# Protein abundance in untreated mouse IMCD3 inner medullary collecting duct cells (1 to 567 of 3403)

IMCD3 is a mouse cell line derived from the inner medullary collecting duct of the kidney, the segment that concentrates urine. These cells were grown for 24 hours in plain DMEM/F12 medium and used as the untreated reference in a study of lithium salts. Although the cells are mouse, the spectra were matched against rat protein sequences, so identifications carry rat names.

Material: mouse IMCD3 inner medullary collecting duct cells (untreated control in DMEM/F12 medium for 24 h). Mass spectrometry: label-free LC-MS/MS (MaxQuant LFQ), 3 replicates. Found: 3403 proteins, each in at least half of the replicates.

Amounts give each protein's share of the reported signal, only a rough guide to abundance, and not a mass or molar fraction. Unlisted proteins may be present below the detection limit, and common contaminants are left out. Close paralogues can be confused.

H2ac25: 4.9%
Q00715 Histone H2B type 1: 4.6%
H4c2: 4.5%
H1-4: 2.2%
H3-3b: 0.94%
Atp5f1b: 0.83%
Actb: 0.76%
H2az1: 0.74%
Atp5f1a: 0.73%
H1-5: 0.72%
Hspe1: 0.66%
Mdh2: 0.64%
Pdia3: 0.63%
Hnrnpa1: 0.58%
Hnrnpa2b1: 0.53%
Hspd1: 0.49%
Hspa5: 0.49%
H1-1: 0.44%
Pdia6: 0.4%
Hnrnpu: 0.39%
Hsp90b1: 0.38%
Cs: 0.36%
Hnrnpa3: 0.34%
Vdac1: 0.33%
Phb2: 0.32%
Lrrc59: 0.32%
Aco2: 0.31%
Anxa5: 0.31%
Tuba1a: 0.3%
Hspa9: 0.3%
Hsp90ab1: 0.29%
Cox7c: 0.29%
Anxa3: 0.29%
Vdac2: 0.29%
Slc25a5: 0.28%
Idh2: 0.28%
P4hb: 0.27%
Anxa1: 0.27%
Got2: 0.25%
Rab7a: 0.25%
Rps27a: 0.24%
Lmnb1: 0.24%
Hnrnph2: 0.23%
Canx: 0.23%
Slc25a4: 0.23%
Hspa8: 0.22%
Hnrnpl: 0.22%
Atp1a1: 0.21%
Etfa: 0.21%
Erp29: 0.21%
Cycs: 0.21%
H1-0: 0.21%
Hadhb: 0.2%
Lmna: 0.2%
Calr: 0.2%
Snrpb: 0.2%
Hnrnpd: 0.2%
Acadm: 0.2%
Cox5a: 0.2%
Hnrnpc: 0.19%
Eef1a1: 0.19%
Atp5po: 0.19%
Macroh2a1: 0.19%
Myh9: 0.19%
Rab11b: 0.18%
Krt7: 0.18%
Anxa6: 0.18%
Matr3: 0.18%
Rpl6: 0.18%
Anxa4: 0.18%
Ogdh: 0.18%
Anxa2: 0.18%
Hnrnpm: 0.18%
Fbl: 0.18%
Vcp: 0.18%
Rplp0: 0.17%
Lrpprc: 0.16%
Khdrbs1: 0.16%
C1qbp: 0.16%
Prdx3: 0.16%
Rap1a: 0.16%
Atp5me: 0.16%
Gfm1: 0.16%
Elavl1: 0.16%
Hnrnpk: 0.16%
S100a11: 0.16%
Ndufs1: 0.15%
Rpn1: 0.15%
Sptan1: 0.15%
Myl12b: 0.15%
Ptbp1: 0.15%
Tubb5: 0.15%
Atp5f1c: 0.15%
Phb1: 0.15%
Slc25a3: 0.15%
Mt-co2: 0.15%
Gls: 0.14%
Hnrnpf: 0.14%
Krt19: 0.14%
Rpl4: 0.14%
Top1: 0.14%
Ddx21: 0.14%
Ncl: 0.14%
Ddost: 0.14%
Srsf6: 0.14%
Tra2b: 0.14%
Atp5mf: 0.14%
Mme: 0.14%
Mybbp1a: 0.14%
Ddx39b: 0.14%
Lamp2: 0.14%
Uqcrfs1: 0.13%
Acadl: 0.13%
Msn: 0.13%
Ywhag: 0.13%
Rab5a: 0.13%
Dlst: 0.13%
Fads2: 0.13%
Lonp1: 0.13%
S100a10: 0.13%
Rab8a: 0.13%
Immt: 0.13%
Cpd: 0.13%
Tpm1: 0.12%
Prpf19: 0.12%
Gnb2: 0.12%
Rps25: 0.12%
Trap1: 0.12%
Slc2a1: 0.12%
Snu13: 0.12%
Pabpc1: 0.12%
Rps3: 0.12%
Rps13: 0.12%
Aldh2: 0.12%
Rps14: 0.12%
Eno1: 0.12%
Ywhaz: 0.12%
Krt18: 0.12%
Myl3: 0.12%
Oat: 0.12%
Pgrmc2: 0.11%
Idh3a: 0.11%
Rps18: 0.11%
Por: 0.11%
Ruvbl1: 0.11%
Naxe: 0.11%
Nme2: 0.11%
Dld: 0.11%
Arf1: 0.11%
Khsrp: 0.11%
Ppib: 0.11%
Etfb: 0.11%
Sec11a: 0.11%
Tpm3: 0.11%
Acads: 0.11%
Snrnp200: 0.11%
Uqcrc1: 0.11%
Itgb1: 0.11%
Grpel1: 0.11%
Pfn1: 0.1%
Plekho1: 0.1%
Nucb1: 0.1%
Tmed10: 0.1%
Smc1a: 0.1%
Ak2: 0.1%
Cltc: 0.1%
Ssb: 0.1%
Top2a: 0.1%
Pkm: 0.1%
Dlat: 0.1%
Mlec: 0.1%
Rps4x: 0.099%
Rbm8a: 0.099%
Rpsa: 0.099%
Ppia: 0.099%
Samm50: 0.098%
Rplp2: 0.098%
Cpox: 0.098%
Rps28: 0.097%
Cfl1: 0.097%
Atp1b1: 0.096%
Rab1b: 0.096%
Krt8: 0.096%
Rab1A: 0.095%
Rpl22: 0.095%
Ak3: 0.095%
Glud1: 0.095%
Acadvl: 0.095%
Rpn2: 0.095%
Nono: 0.095%
Acaa1b: 0.094%
Acaa2: 0.094%
Serbp1: 0.093%
Eef2: 0.093%
Rps20: 0.093%
Dad1: 0.092%
Myl6: 0.092%
Maoa: 0.092%
Nup155: 0.092%
Phgdh: 0.092%
Rpl27: 0.092%
Psip1: 0.091%
Pdhb: 0.091%
Timm13: 0.091%
Prdx5: 0.091%
Syncrip: 0.09%
Ssr1: 0.09%
Hadha: 0.09%
Cyb5r3: 0.089%
Pycr2: 0.089%
Pdia4: 0.088%
Atp2a2: 0.088%
Hyou1: 0.088%
Glg1: 0.088%
Pspc1: 0.087%
Vapa: 0.087%
Pdha1: 0.087%
Suclg1: 0.087%
Mogs: 0.087%
Hspb1: 0.086%
Txndc12: 0.086%
Timm44: 0.086%
Stip1: 0.085%
Pmpca: 0.085%
Tufm: 0.085%
Fam162a: 0.084%
Calu: 0.084%
Pmpcb: 0.084%
Uqcrc2: 0.084%
Acot2: 0.084%
Decr1: 0.084%
Ybx1: 0.084%
Prdx1: 0.083%
Actn1: 0.083%
Hmox2: 0.083%
Tmpo: 0.083%
Atp5pd: 0.082%
Smu1: 0.082%
Uhrf1: 0.081%
Ctnnb1: 0.081%
Cxadr: 0.081%
Hnrnpdl: 0.081%
Ilf3: 0.08%
Fn1: 0.08%
Get3: 0.08%
Prdx4: 0.08%
Tmed9: 0.08%
Ssrp1: 0.08%
Sod1: 0.08%
Tpr: 0.079%
Cat: 0.079%
Atp5mg: 0.079%
Flnc: 0.079%
Ptbp2: 0.079%
P4ha1: 0.077%
Glyr1: 0.077%
Rab6a: 0.077%
Aifm1: 0.076%
Ermp1: 0.076%
Fam3c: 0.075%
Vim: 0.075%
St13: 0.075%
Npm1: 0.074%
Rpl17: 0.074%
Hsd17b4: 0.074%
Ldha: 0.074%
Esyt1: 0.073%
Prdx6: 0.073%
Rpl31: 0.072%
Rps2: 0.072%
Eno3: 0.072%
Myh10: 0.071%
Atp5pf: 0.071%
Rps10: 0.071%
Rpl12: 0.071%
Cyb5a: 0.071%
Sdhb: 0.07%
Erlin2: 0.07%
Hsd17b10: 0.07%
Neu1: 0.07%
Parp1: 0.07%
Scp2: 0.07%
Tmem43: 0.069%
Banf1: 0.069%
Gapdh: 0.068%
Asah1: 0.068%
Rps3a: 0.068%
Pgrmc1: 0.068%
Smarca4: 0.068%
Atp5f1d: 0.068%
Rab18: 0.068%
Hadh: 0.068%
Nup210: 0.068%
Tomm20: 0.068%
Ezr: 0.067%
Slc25a13: 0.067%
Atp1a4: 0.067%
Calm1: 0.067%
Gar1: 0.066%
Atad1: 0.066%
Eif4a2: 0.066%
Stoml2: 0.066%
Hnrnph1: 0.066%
Sec61a1: 0.066%
Fh: 0.066%
Mrpl37: 0.066%
Letm1: 0.065%
Magoh: 0.065%
Oxct1: 0.065%
Pgam5: 0.065%
Ilf2: 0.065%
Rhoa: 0.064%
Uqcrq: 0.064%
Ap2a2: 0.064%
Rtn4: 0.064%
Eif4a3: 0.064%
Tuba4a: 0.064%
Cd63: 0.064%
Rps16: 0.063%
Ddx39a: 0.063%
Rack1: 0.063%
Cdc42: 0.063%
Basp1: 0.063%
Pgk1: 0.063%
Rab14: 0.063%
Eif5a: 0.063%
Ik: 0.063%
Opa1: 0.062%
Lap3: 0.062%
Kpnb1: 0.062%
Manf: 0.062%
Plgrkt: 0.062%
Chd5: 0.061%
Sdha: 0.061%
Rps6: 0.061%
Nras: 0.061%
Dnajc10: 0.061%
Rps12: 0.061%
Echs1: 0.06%
Actr3: 0.06%
Acsf2: 0.06%
S100a6: 0.06%
Ran: 0.06%
Ncstn: 0.06%
Actn4: 0.059%
Serpinh1: 0.059%
Acat1: 0.059%
Pdcd6: 0.059%
Gpd2: 0.059%
Atp5pb: 0.058%
Ssr4: 0.058%
Vcl: 0.058%
Rps7: 0.058%
Trim28: 0.058%
Gnai2: 0.058%
Scpep1: 0.057%
Ndufv2: 0.057%
Fis1: 0.057%
Atf4: 0.057%
Slc25a11: 0.057%
Slc3a2: 0.057%
Hp1bp3: 0.057%
Slc25a12: 0.057%
Gnas: 0.056%
Tomm70: 0.056%
Rac1: 0.056%
Clic1: 0.056%
Ppp1ca: 0.056%
Yme1l1: 0.056%
Uggt1: 0.055%
Tmem33: 0.055%
Rab2a: 0.055%
Nup62: 0.055%
Rpl7a: 0.055%
Nop58: 0.055%
Rbbp7: 0.054%
Prpf6: 0.054%
Atp6v1b2: 0.054%
Sod2: 0.054%
Mtdh: 0.054%
Ubtf: 0.054%
Mtarc2: 0.054%
Enpep: 0.054%
Plec: 0.053%
Rpl10a: 0.053%
RT1-Aw2: 0.053%
Fxn: 0.053%
Atp5mk: 0.053%
Gna11: 0.053%
Hspa13: 0.052%
Etfdh: 0.052%
Rtn1: 0.052%
Rpl26: 0.051%
Mrpl14: 0.051%
Aldh6a1: 0.051%
Clta: 0.051%
Idh3g: 0.051%
Tp53: 0.051%
Hdac1: 0.051%
Cct3: 0.051%
Dek: 0.05%
Fkbp9: 0.05%
Tkt: 0.05%
Tecr: 0.05%
Mrpl40: 0.05%
Rpl13: 0.05%
Sptbn2: 0.05%
Gnai3: 0.05%
Nme1: 0.05%
Pex14: 0.049%
Srsf9: 0.049%
Aldh3a2: 0.049%
Atp6v0a1: 0.049%
Tomm40: 0.049%
Clpx: 0.049%
Hdgf: 0.049%
Jup: 0.049%
Far1: 0.049%
Lamtor3: 0.049%
Ndufs2: 0.048%
Arf6: 0.048%
Mrpl17: 0.048%
Emc2: 0.048%
L1cam: 0.048%
Aldoa: 0.048%
Pcna: 0.047%
Rps15a: 0.047%
Rtn3: 0.047%
Ephx1: 0.047%
Epb41l5: 0.047%
Cct4: 0.047%
Clu: 0.047%
Ppp1cc: 0.047%
Sfxn3: 0.047%
Rpl19: 0.046%
Fau: 0.046%
Vdac3: 0.046%
Nudt21: 0.046%
Sacm1l: 0.046%
Rpl14: 0.046%
Chp1: 0.046%
Mdh1: 0.046%
Rps19: 0.045%
Acad9: 0.045%
Dnajb11: 0.045%
Gsn: 0.045%
Rpl18: 0.045%
Ywhae: 0.045%
Yars2: 0.045%
Safb: 0.045%
Rala: 0.045%
Gng5: 0.045%
Tpi1: 0.045%
Cox6c2: 0.045%
Rpl13a: 0.044%
Gapdhs: 0.044%
Rpl7: 0.044%
Ppp2cb: 0.044%
Atl3: 0.044%
Mif: 0.044%
Rnps1: 0.044%
Cpne9: 0.044%
Oscp1: 0.044%
Hk1: 0.043%
Cdc5l: 0.043%
Lman1: 0.043%
Atp6v0c: 0.043%
Trpv4: 0.043%
Puf60: 0.043%
Tubb3: 0.043%
Nup85: 0.043%
Pelp1: 0.043%
Mrpl9: 0.043%
Gadd45gip1: 0.043%
Abcc4: 0.043%
Atp6v1e1: 0.042%
Rps9: 0.042%
Cttn: 0.042%
Gnaq: 0.042%
Nlrx1: 0.042%
Prdx2: 0.042%
Ppid: 0.042%
Nup98: 0.041%
Ddb1: 0.041%
Pes1: 0.041%
Cryab: 0.041%
Arpc5l: 0.041%
Arl6ip5: 0.041%
Sfxn1: 0.041%
Smc3: 0.041%
Arl8b: 0.041%
Rps8: 0.041%
Rpl24: 0.041%
Tmco1: 0.04%
Slc12a9: 0.04%
Apmap: 0.04%
Ssbp1: 0.04%
Sec22b: 0.04%
Acsl1: 0.04%
Slc25a1: 0.04%
Skp1: 0.04%
Trip12: 0.04%
Spg7: 0.039%
Golga2: 0.039%
Acox1: 0.039%
Ccdc47: 0.039%
Thoc6: 0.039%
Emc3: 0.039%
Larp7: 0.039%
Pa2g4: 0.038%
Plod3: 0.038%
Atp2b1: 0.038%
Tpm4: 0.038%
Srprb: 0.038%
Abhd12: 0.038%
Mrpl38: 0.038%
Hsp90aa1: 0.038%
Psmd13: 0.038%
Eef1g: 0.038%
Cyp51a1: 0.038%
Eif3c: 0.038%
Tjp1: 0.037%
Nup54: 0.037%
Cpt2: 0.037%
Pigs: 0.037%
Fxr1: 0.037%
Septin11: 0.037%
Eef1d: 0.037%
Nup93: 0.037%
Cdh6: 0.037%
Srsf2: 0.037%
Septin7: 0.037%
Plod2: 0.036%
Preb: 0.036%
Mrpl11: 0.036%
Ptma: 0.036%
Pcyox1: 0.036%
Smarce1: 0.036%
Atp5f1e: 0.036%
Tmx2: 0.036%
Gtf2i: 0.036%
Rras: 0.036%
Nup88: 0.036%
Taco1: 0.036%
Tubb4b: 0.036%
Rpl11: 0.035%
Txn2: 0.035%
Idh3B: 0.035%
Prxl2a: 0.035%
Cdk1: 0.035%
Ddx4: 0.035%
Cirbp: 0.035%
Enpp5: 0.035%
Cpne1: 0.035%
Bud31: 0.035%
Cept1: 0.035%
Tcp1: 0.035%
Pcca: 0.034%
Rfc2: 0.034%
U2af1l4: 0.034%
Rpl23: 0.034%
Psmd11: 0.034%
Pld3: 0.034%
Ivd: 0.034%
Hsd17b12: 0.034%
Ociad1: 0.034%
Eif2s1: 0.034%

Core histones sit at the top, with mitochondrial ATP synthase subunits, chaperones (Hspe1, Hspd1, BiP, endoplasmin) and hnRNPs close behind, as expected for a whole-cell lysate of dividing cells. Kidney epithelial features include the Na+/K+-ATPase alpha-1 subunit and several annexins. Because the search used a rat database, some mouse proteins may be assigned to the closest rat paralogue.